LOC100785169 – Arf-GAP domain-containing protein, Glycine max

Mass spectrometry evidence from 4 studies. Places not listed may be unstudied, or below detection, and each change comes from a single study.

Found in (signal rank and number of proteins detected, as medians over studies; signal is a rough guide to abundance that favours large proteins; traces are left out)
• radicle | #910 of 3100 (1 study)
• leaf | #1600 of 4500 (2 studies, 930 to 2200)
• root | #2400 of 5500 (1 study)

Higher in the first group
• flooding (2 days) vs non-flooded, in wild type [roots including hypocotyl of 4-day-old soybean seedlings, cultivar Enrei]: 1.9x (n=3)
• flooding (2 days) vs non-flooded, in mutant line [roots including hypocotyl of 4-day-old soybean seedlings, flooding-tolerant mutant line]: 2x (n=3)